# CAR 20:4

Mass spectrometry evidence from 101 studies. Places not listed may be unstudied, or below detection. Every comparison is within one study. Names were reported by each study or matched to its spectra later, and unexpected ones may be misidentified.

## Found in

blood plasma (Homo sapiens) — 16 studies
blood plasma (Mus musculus) — 10 studies
liver (Mus musculus) — 9 studies
blood serum (Mus musculus) — 8 studies
heart (Mus musculus) — 5 studies
cerebral cortex (Mus musculus) — 4 studies
feces (Homo sapiens) — 3 studies
blood serum (Homo sapiens) — 3 studies
brain (Mus musculus) — 3 studies
hypothalamus (Mus musculus) — 3 studies
blood plasma (Rattus norvegicus) — 3 studies
skeletal muscle (Bos taurus) — 2 studies
breast cancer cell lines (Homo sapiens) — 2 studies
kidney cancer cell lines (Homo sapiens) — 2 studies
liver cancer cell lines (Homo sapiens) — 2 studies
blood (Homo sapiens) — 2 studies
left ventricle (Homo sapiens) — 2 studies
ear skin (Mus musculus) — 2 studies
kidney (Mus musculus) — 2 studies
skeletal muscle (Mus musculus) — 2 studies
bone marrow (Mus musculus) — 2 studies
cecal contents (Mus musculus) — 2 studies
basal ganglia (Mus musculus) — 2 studies
cerebellum (Mus musculus) — 2 studies
hippocampus (Mus musculus) — 2 studies
medulla (Mus musculus) — 2 studies
midbrain (Mus musculus) — 2 studies
olfactory bulb (Mus musculus) — 2 studies
pons (Mus musculus) — 2 studies
thalamus (Mus musculus) — 2 studies
lung (Mus musculus) — 2 studies
hippocampus (Rattus norvegicus) — 2 studies
right ventricle (Rattus norvegicus) — 2 studies
liver (Rattus norvegicus) — 2 studies
feces (microbial community with Homo sapiens) — 2 studies
skeletal muscle (Danio rerio) — 1 study
whole body (Haemonchus contortus) — 1 study
autonomic ganglia cancer cell lines (Homo sapiens) — 1 study
biliary tract cancer cell lines (Homo sapiens) — 1 study
bone cancer cell lines (Homo sapiens) — 1 study
central nervous system cancer cell lines (Homo sapiens) — 1 study
endometrium cancer cell lines (Homo sapiens) — 1 study
haematopoietic and lymphoid cancer cell lines (Homo sapiens) — 1 study
large intestine cancer cell lines (Homo sapiens) — 1 study
lung cancer cell lines (Homo sapiens) — 1 study
esophagus cancer cell lines (Homo sapiens) — 1 study
ovary cancer cell lines (Homo sapiens) — 1 study
pancreas cancer cell lines (Homo sapiens) — 1 study
pleura cancer cell lines (Homo sapiens) — 1 study
prostate cancer cell lines (Homo sapiens) — 1 study
salivary gland cancer cell lines (Homo sapiens) — 1 study
skin cancer cell lines (Homo sapiens) — 1 study
soft tissue cancer cell lines (Homo sapiens) — 1 study
stomach cancer cell lines (Homo sapiens) — 1 study
thyroid cancer cells (Homo sapiens) — 1 study
upper aerodigestive tract cancer cell lines (Homo sapiens) — 1 study
urinary tract cancer cells (Homo sapiens) — 1 study
glioma neurospheres (Homo sapiens) — 1 study
GSC 8-11 cells (Homo sapiens) — 1 study
skeletal muscle (Homo sapiens) — 1 study
muscle (Homo sapiens) — 1 study
AML cell lines (Homo sapiens) — 1 study
B-cell ALL cell lines (Homo sapiens) — 1 study
B-cell lymphoma cell lines (Homo sapiens) — 1 study
CML cell lines (Homo sapiens) — 1 study
Ewing sarcoma cell lines (Homo sapiens) — 1 study
T-cell ALL cell lines (Homo sapiens) — 1 study
T-cell lymphoma cell lines (Homo sapiens) — 1 study
bile duct cancer cell lines (Homo sapiens) — 1 study
chondrosarcoma cell lines (Homo sapiens) — 1 study
colorectal cancer cell lines (Homo sapiens) — 1 study
endometrial cancer cell lines (Homo sapiens) — 1 study
esophageal cancer cell lines (Homo sapiens) — 1 study
glioma cells (Homo sapiens) — 1 study
other leukemia cell lines (Homo sapiens) — 1 study
small cell lung cancer cells (Homo sapiens) — 1 study
Burkitt lymphoma cell lines (Homo sapiens) — 1 study
diffuse large B-cell lymphoma cell lines (Homo sapiens) — 1 study
Hodgkin lymphoma cell lines (Homo sapiens) — 1 study
medulloblastoma cell lines (Homo sapiens) — 1 study
melanoma cell lines (Homo sapiens) — 1 study
multiple myeloma cells (Homo sapiens) — 1 study
neuroblastoma cell lines (Homo sapiens) — 1 study
osteosarcoma cell lines (Homo sapiens) — 1 study
ovarian cancer cell lines (Homo sapiens) — 1 study
pancreatic cancer cell lines (Homo sapiens) — 1 study
blood serum (Homo sapiens with Plasmodium falciparum) — 1 study
platelets (Homo sapiens) — 1 study
subcutaneous adipose tissue (Homo sapiens) — 1 study
visceral adipose tissue (Homo sapiens) — 1 study
melanoma xenograft tumor (Homo sapiens with Mus musculus) — 1 study
thyroid (Homo sapiens) — 1 study
ovarian cancer cells (Homo sapiens) — 1 study
red blood cells (Homo sapiens) — 1 study
clear cell renal cell carcinoma (Homo sapiens) — 1 study
kidney (Homo sapiens) — 1 study
adrenal gland (Mus musculus) — 1 study
brown adipose tissue (Mus musculus) — 1 study
eye (Mus musculus) — 1 study
small intestine (Mus musculus) — 1 study
testis (Mus musculus) — 1 study
CD8 T cells (Mus musculus) — 1 study
soleus muscle (Mus musculus) — 1 study
quadriceps muscle (Mus musculus) — 1 study
nucleus accumbens (Mus musculus) — 1 study
epididymal adipose tissue (Mus musculus) — 1 study
feces (Mus musculus) — 1 study
blood plasma (Mus musculus with Plasmodium chabaudi) — 1 study
red blood cells (Mus musculus) — 1 study
duodenum (Mus musculus) — 1 study
cecum (Mus musculus with Escherichia coli) — 1 study
retina (Mus musculus) — 1 study
intestinal epithelial cells (Mus musculus) — 1 study
blood CD8+ T cells (Mus musculus) — 1 study
spleen and lymph node CD8+ T cells (Mus musculus) — 1 study
peripheral blood mononuclear cells (Mus musculus) — 1 study
spleen macrophages (Mus musculus) — 1 study
liver macrophages (Mus musculus) — 1 study
lung (Mus musculus with Mycobacterium tuberculosis) — 1 study
adipose tissue (Mus musculus) — 1 study
colon mucosa (Mus musculus) — 1 study
CAR-T cells (Mus musculus) — 1 study
stomach contents (Mus musculus) — 1 study
proximal small intestine contents (Mus musculus) — 1 study
mid small intestine contents (Mus musculus) — 1 study
distal small intestine contents (Mus musculus) — 1 study
spleen (Mus musculus) — 1 study
bronchoalveolar lavage fluid (Mus musculus) — 1 study
gastrocnemius muscle (Mus musculus) — 1 study
cerebrum (Mus musculus) — 1 study
intestine (Rattus norvegicus) — 1 study
blood serum (Rattus norvegicus) — 1 study
cortex (Rattus norvegicus) — 1 study
hypothalamus (Rattus norvegicus) — 1 study
gastrocnemius muscle (Rattus norvegicus) — 1 study
skeletal muscle (vastus lateralis) (Rattus norvegicus) — 1 study
heart (Rattus norvegicus) — 1 study
kidney (Rattus norvegicus) — 1 study
adrenal gland (Rattus norvegicus) — 1 study
colon (Rattus norvegicus) — 1 study
spleen (Rattus norvegicus) — 1 study
ovary (Rattus norvegicus) — 1 study
lung (Rattus norvegicus) — 1 study
small intestine (Rattus norvegicus) — 1 study
brown adipose tissue (Rattus norvegicus) — 1 study
white adipose tissue (Rattus norvegicus) — 1 study
vena cava (Rattus norvegicus) — 1 study

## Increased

immediately after 90-minute run vs before run [plasma of young adult volunteers]: 1.7x (n=19)
long-chain triglyceride ketogenic diet vs control diet [plasma of mice bearing A375 human melanoma xenografts]: 1.6x (n=11)
LCT-MCT ketogenic diet vs control diet [plasma of mice bearing A375 human melanoma xenografts]: 1.7x (n=10)
long-chain triglyceride ketogenic diet vs control diet [plasma of mice bearing WM3311 human melanoma xenografts]: 1.7x (n=10)
streptozotocin-induced diabetes (16 weeks) vs non-diabetic vehicle [blood plasma of adult male FVB/NJ mice]: 2x (n=6)
high-fat diet vs control diet, in wild-type mice [plasma of male and female mice]: 3.5x (n=10)
high-fat diet vs control diet, in Dp16 mice [plasma of male and female mice]: 3.8x (n=10)
high-fat diet vs normal diet [bone marrow of adult male C57BL/6J mice]: 2.3x (n=3)
bleomycin (1 week) vs saline [bronchoalveolar lavage fluid of adult male C57BL/6 mice]: 7.9x (n=6)
high-fat diet (placebo water) vs chow diet [cecal contents of C57BL/6J mice]: 8.2x (n=3)
metronidazole vs placebo, both on high-fat diet [cecal contents of 129S1/SvImJ mice]: 6.7x (n=4)
amoxicillin vs vehicle [luminal contents of the colon of C57BL/6 mice]: 2.4x (n=5)
Spade vs wild type at 10 weeks [ear skin of mice at 10 weeks of age]: 2.7x (n=3)
KPC tumor-bearing vs saline control, young mice [gastrocnemius muscle of young (8-week-old) male mice]: 2x (n=5)
warm ischaemia (10-60 min) after resection vs intraoperative in vivo sampling [human adjacent normal kidney tissue from patients with clear cell renal cell carcinoma]: 4.1x (n=5)
4 weeks after Mycobacterium tuberculosis infection vs uninfected [lung of adult female BALB/c mice]: 2x (n=6)
12 weeks after Mycobacterium tuberculosis infection vs uninfected [lung of adult female BALB/c mice]: 2.8x (n=5)
SC144 vs vehicle, both in monocrotaline rats [right ventricular free wall of adult male rats]: 1.8x (n=10)
grass-fed (pasture-finished) vs grain-fed [longissimus dorsi muscle (ribeye) of Black Angus cattle]: 10x (n=8)
Berkeley sickle cell disease vs wild type [CD11b-positive macrophages isolated from spleen of female mice]: 5.6x (n=10)

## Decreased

night (ZT17) vs day (ZT5) in db/m mice [EDTA blood plasma of 10-month-old male db/m mice]: 3.5x (n=3)
Plasmodium falciparum malaria vs before infection [serum of children]: 1.8x (n=99)
Fads2 knockout vs wild type [brain of 8-10 week old male C57BL/6J mice]: 2x (n=3)
Fads2 knockout vs wild type [ear skin of 8-10 week old male C57BL/6J mice]: 3.9x (n=3)
Fads2 knockout vs wild type [eye of 8-10 week old male C57BL/6J mice]: 2.2x (n=3)
ACADM knockdown (shACADM4) vs scrambled shRNA [human GSC 8-11 glioblastoma stem-like cells]: 2.1x (n=4, technical repeats)
ACADM shRNA knockdown vs scrambled shRNA [human GSC 8-11 glioma stem cells]: 2.1x (n=4, technical repeats)
11 Gy irradiation vs no irradiation, both iron-infused [heart of adult mice]: 2.2x (n=5)
Dars2 knockout vs control, both Dars2 fl/fl mice given tamoxifen [intestinal epithelial cells from the proximal small intestine of adult Dars2 fl/fl mice]: 12x (n=8)
glycerol trioleate gavage vs water gavage, both after sham surgery [intestine of rats after sham surgery]: 3.5x (n=8)
Fads2 knockout vs wild type [kidney of 8-10 week old male C57BL/6J mice]: 2.5x (n=3)
aged (112 weeks) vs young (8 weeks) [liver of male C57BL/6J mice]: 1.6x (n=5)
8 Gy irradiation vs not irradiated, after saline infusion [red blood cells of mice]: 1.8x (n=4)
9 Gy irradiation vs not irradiated, after saline infusion [red blood cells of mice]: 1.9x (n=4)
10 Gy irradiation vs not irradiated, after saline infusion [red blood cells of mice]: 2.3x (n=4)
11 Gy irradiation vs not irradiated, after saline infusion [red blood cells of mice]: 1.7x (n=4)
Fads2 knockout vs wild type [skeletal muscle of 8-10 week old male C57BL/6J mice]: 2.8x (n=3)
high vs low adipose fatty acid release rate [skeletal muscle biopsies from obese adults]: 3.3x (n=8)
Berkeley sickle cell disease model vs wild type [spleen of aged C57BL/6 mice]: 2.1x (n=8)
HbbTh3/+ beta-thalassemia model vs wild type [spleen of aged C57BL/6 mice]: 2x (n=9)
Fads2 knockout vs wild type [testis of 8-10 week old male C57BL/6J mice]: 12x (n=3)